Lancl1 – Glutathione S-transferase LANCL1, Rattus norvegicus

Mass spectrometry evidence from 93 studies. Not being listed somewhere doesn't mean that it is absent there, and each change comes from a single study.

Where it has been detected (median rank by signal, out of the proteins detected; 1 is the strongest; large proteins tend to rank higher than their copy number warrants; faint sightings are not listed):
• trigeminal ganglion; rank 260 of 4800 (1 study)
• cerebellar white matter; rank 390 of 4900 (1 study)
• cerebellum molecular layer; rank 460 of 5100 (1 study)
• testis; rank 360 of 3000 (4 studies, 210 to 380)
• nucleus accumbens; rank 650 of 5900 (2 studies, 390 to 910)
• spinal cord; rank 670 of 5500 (4 studies, 410 to 1400)
• neocortex; rank 520 of 3300 (1 study)
• heart primordium; rank 780 of 7200 (1 study)
• cerebral cortex; rank 620 of 3900 (1 study)
• medial amygdala; rank 680 of 4500 (1 study)
• hippocampus; rank 680 of 4200 (10 studies, middle half 540 to 730)
• frontal cortex; rank 800 of 5800 (2 studies, 670 to 940)
• primitive heart tube; rank 990 of 7100 (1 study)
• brain; rank 680 of 3200 (9 studies, middle half 420 to 700)
• visual cortex; rank 540 of 1900 (1 study)
• PC12 cells; rank 750 of 3600 (3 studies, 460 to 1500)
• cultured neuronal cells; rank 1100 of 6300 (1 study)
• INS-1E cells; rank 1100 of 6300 (2 studies, 640 to 1500)
• thymus; rank 900 of 3800 (1 study)
• right atrium; rank 1100 of 5700 (1 study)
• left atrium; rank 1200 of 5600 (1 study)
• oligodendrocyte precursor cells; rank 940 of 3400 (1 study)
• heart; rank 1000 of 4000 (11 studies, middle half 1000 to 1400)
• right ventricle; rank 1200 of 5300 (1 study)
• spinal dorsal horn; rank 680 of 1700 (1 study)
• retina; rank 440 of 690 (1 study)
• neurointermediate lobe of pituitary; rank 1400 of 7400 (2 studies, 1200 to 1700)
• muscle; rank 690 of 1400 (1 study)
• lateral septum; rank 1200 of 3800 (1 study)
• cochlea; rank 860 of 2000 (1 study)
• left ventricle; rank 1400 of 5400 (1 study)
• cortical neurons; rank 1100 of 3300 (2 studies, 850 to 1400)
• medial prefrontal cortex; rank 1300 of 4500 (1 study)
• skeletal muscle; rank 1000 of 2600 (2 studies, 810 to 1200)
• cerebrospinal fluid; rank 630 of 990 (1 study)
• heart left ventricle; rank 1200 of 3300 (4 studies, 1000 to 2000)
• spermatids; rank 1400 of 4200 (1 study)
• kidney; rank 1400 of 4000 (6 studies, 1100 to 2100)
• colon; rank 980 of 1800 (1 study)
• heart ventricle; rank 1100 of 2100 (1 study)
• ovary; rank 1200 of 2400 (1 study)
• spleen; rank 1300 of 2600 (1 study)
• lung; rank 1900 of 5100 (3 studies, 1200 to 2000)
• biotube graft; rank 1100 of 1600 (1 study)
• primary hepatocytes; rank 1300 of 2200 (1 study)
• spermatocytes; rank 1800 of 4300 (1 study)
• kidney tubules; rank 2200 of 5900 (1 study)
• liver; rank 1700 of 3500 (10 studies, middle half 1400 to 1900)
• glomerulus; rank 2400 of 6200 (1 study)
• cardiomyocytes; rank 1800 of 3500 (2 studies, 910 to 2800)
• INS-1 832/13 cells; rank 2200 of 3200 (1 study)
• INS-1 cells; rank 2800 of 5000 (1 study)
• Sertoli cells; rank 2700 of 4400 (1 study)
• bone marrow mesenchymal stromal cells; rank 3600 of 7300 (1 study)
• NR8383 cells; rank 3600 of 6000 (1 study)

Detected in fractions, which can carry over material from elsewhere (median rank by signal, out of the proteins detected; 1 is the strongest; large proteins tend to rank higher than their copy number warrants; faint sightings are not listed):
• INS-1E cells, cytoplasm; rank 320 of 6800 (1 study)
• hippocampus, synaptosomes; rank 300 of 2100 (1 study)
• striatum, membranes; rank 480 of 2400 (1 study)
• brain, synaptic vesicles; rank 700 of 3200 (1 study)
• prefrontal cortex, synaptosomes; rank 520 of 1800 (1 study)
• frontal cortex, synaptosomes; rank 1300 of 6700 (1 study)
• hippocampus, synaptoneurosomes; rank 1100 of 3800 (1 study)

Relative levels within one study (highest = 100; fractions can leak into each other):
• testis 100, brain 69, skeletal muscle 18, heart 13, down to spleen 7
• testis 100, skeletal muscle 23, kidney 18, lung 12
• fractions of INS-1E cells: cytoplasm 100, whole 35, membranes 4, nucleus 3

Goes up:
• membrane-enriched fraction of rat L6 myoblast cell line differentiated into myotubes; 7-day myotubes vs undifferentiated myoblasts: 1.7× (n=3)

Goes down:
• angiotumoroids of primary rat breast tumor cells co-cultured with adipose-derived microvascular fragments in low-attachment culture vs spheroids of rat adipose-derived microvascular fragments grown in low-attachment culture; angiotumoroid (tumor cells plus microvascular fragments) vs microvascular fragment spheroid: 1.6× (n=4)
• rat PC12 cells (total cell lysate); ATG5 knockout vs wild type: 1.6× (n=3)

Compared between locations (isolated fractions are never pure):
• Rattus norvegicus brain; synaptic vesicle fraction vs synaptosome fraction: 6.6× lower (n=3)
• Rattus norvegicus; brain vs liver: 3.5× higher (n=3)
• Rattus norvegicus INS-1E cells; cytoplasm vs total lysate: 2.2× higher (n=3)
• Rattus norvegicus INS-1E cells; membrane fraction vs total lysate: 9.7× lower (n=3)
• Rattus norvegicus INS-1E cells; nucleus vs total lysate: 14× lower (n=3)
• Rattus norvegicus; liver vs brain: 9.4× lower (n=8, technical repeats)
• Rattus norvegicus; lung vs kidney: 1.6× lower (n=4)
• Rattus norvegicus; skeletal muscle vs liver, both fresh frozen: 3.3× higher (n=4)
• Rattus norvegicus; testis vs liver, both fresh frozen: 8.9× higher (n=4)
• Rattus norvegicus; testis vs kidney: 5.7× higher (n=4)
• Rattus norvegicus; testis vs liver: 7.4× higher (n=3)